## Prostaglandin E3

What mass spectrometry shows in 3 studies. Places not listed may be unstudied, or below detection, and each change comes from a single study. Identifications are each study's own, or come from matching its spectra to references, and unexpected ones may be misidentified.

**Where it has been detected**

• blood plasma (Homo sapiens) [1 study]
• liver (Mus musculus) [1 study]
• feces (Mus musculus) [1 study]

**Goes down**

• high-cellulose purified diet with 8% inulin vs low-fiber purified diet, both with anti-PD-1 [feces of female C57BL/6J mice bearing subcutaneous tumors]: 1.6× (n=6)
• tx-j Atp7b mutant (Wilson disease model) vs C3H control [liver of 16-week-old C3H mice]: 6.2× (n=12)